Title: SAOUHSC_00880 – Na+/H+ antiporter family protein in Staphylococcus aureus

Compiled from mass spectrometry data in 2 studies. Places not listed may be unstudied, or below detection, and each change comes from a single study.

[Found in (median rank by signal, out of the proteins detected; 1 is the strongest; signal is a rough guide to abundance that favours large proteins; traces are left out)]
cultured cells	rank 1100 of 1600 (1 study)

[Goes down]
monensin-resistant mutant 1 vs susceptible parent strain [Staphylococcus aureus USA300 JE2 strains grown in Mueller-Hinton broth]: 1.7-fold (n=2)
monensin-resistant mutant 3 vs susceptible parent strain [Staphylococcus aureus USA300 JE2 strains grown in Mueller-Hinton broth]: 1.9-fold (n=2)
monensin-resistant mutant 4 vs susceptible parent strain [Staphylococcus aureus USA300 JE2 strains grown in Mueller-Hinton broth]: 1.5-fold (n=2)